== PP_4345 Transcriptional regulator, GntR family in Pseudomonas putida ==

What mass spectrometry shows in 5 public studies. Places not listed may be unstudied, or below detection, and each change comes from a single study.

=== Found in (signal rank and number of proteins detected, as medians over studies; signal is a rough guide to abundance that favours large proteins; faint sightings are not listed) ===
• cultured cells — #1400 of 2200 (4 studies, 1000 to 2500)

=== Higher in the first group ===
• 48 h vs 8 h in deepwell plates, in Pseudomonas putida KT2440 engineered strain 2595: 6.6× (n=3)
• CRISPRi PP_0368+PP_0751+PP_0812 vs control strain, in Pseudomonas putida KT2440 CRISPRi strains engineered for isoprenol production: 2× (n=3)
• CRISPRi PP_0368+PP_0751+PP_0813 vs control strain, in Pseudomonas putida KT2440 CRISPRi strains engineered for isoprenol production: 1.9× (n=3)
• CRISPRi PP_0812+PP_0813+PP_4189 vs control strain, in Pseudomonas putida KT2440 CRISPRi strains engineered for isoprenol production: 1.9× (n=3)

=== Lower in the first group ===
• CRISPRi PP_0812+PP_0813+PP_0814 vs control strain, in Pseudomonas putida KT2440 CRISPRi strains engineered for isoprenol production: 1.5× (n=3)
• CRISPRi PP_0813+PP_0814+PP_0815 vs control strain, in Pseudomonas putida KT2440 CRISPRi strains engineered for isoprenol production: 1.8× (n=3)